== Daytime plasma lipids in diabetic db/db versus lean db/m mice ==

Plasma was collected at ZT5, during the light resting phase, from 10-month-old male db/db and db/m mice. db/db mice carry two copies of a leptin receptor mutation that causes overeating, severe obesity and type 2 diabetes-like hyperglycaemia, while db/m controls carry one copy and stay lean. Lipids were measured by reversed-phase positive-mode mass spectrometry.

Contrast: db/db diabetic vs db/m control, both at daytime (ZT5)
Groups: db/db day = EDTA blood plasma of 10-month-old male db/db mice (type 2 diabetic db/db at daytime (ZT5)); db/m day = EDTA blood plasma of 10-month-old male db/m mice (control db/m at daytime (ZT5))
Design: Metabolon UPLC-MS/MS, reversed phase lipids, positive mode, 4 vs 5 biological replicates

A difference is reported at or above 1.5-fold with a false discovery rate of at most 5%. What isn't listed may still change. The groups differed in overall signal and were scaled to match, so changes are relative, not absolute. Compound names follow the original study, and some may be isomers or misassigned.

Of 165 compounds tested, 18 were higher and 14 lower in “db/db day” than in “db/m day”.

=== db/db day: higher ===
molecule	factor
Cer 18:1;O2/18:0	17-fold
HexCer 18:1;O2/18:0	16-fold
DG 18:1_18:1	8.7-fold
DG 16:0_18:1	8.5-fold
HexCer 18:1;O2/16:0	4.9-fold
Sphinganine 1-phosphate	4.8-fold
Cer 18:1;O2/16:0	4.3-fold
Cholest-4-en-3-one	3.6-fold
gamma-Tocopherol or beta-Tocopherol	3.5-fold
Campesterol	2.7-fold
beta-Sitosterol	2.3-fold
Sphinganine	2.3-fold
CAR 18:1	2.2-fold
PC 18:0/18:1	2.2-fold
Cer 38:1;O2	2.1-fold
alpha-Tocopherol	2.1-fold
DG 18:1_20:4	1.9-fold
SM 18:1;O2/14:0 or SM 16:1;O2/16:0	1.6-fold

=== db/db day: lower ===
molecule	factor
PE P-16:0/18:2	5.6-fold
PC P-16:0/18:2	3.4-fold
SM 39:2;O2	2.8-fold
PI 16:0/18:2	2.8-fold
PC P-16:0/16:0	2.7-fold
SM 39:1;O2	2.6-fold
PC P-16:0/18:1	2.4-fold
SM 18:1;O2/22:1 or SM 18:2;O2/22:0 or SM 16:1;O2/24:1	2.3-fold
PE P-16:0/20:4	2.2-fold
PI 18:0/18:2	2.1-fold
SM 40:3;O2	2.1-fold
SM 18:2;O2/23:1	1.8-fold
LPE P-16:0	1.7-fold
PE P-18:0/18:2	1.7-fold

Ceramides and hexosylceramides with 18:0 and 16:0 chains and several diacylglycerols are much higher in db/db plasma, in line with the link between ceramides and insulin resistance. Several plasmalogen phospholipids with P-16:0 and P-18:0 chains are lower. Plant sterols and tocopherols come from the diet, so their rise may reflect the overeating of db/db mice rather than altered metabolism.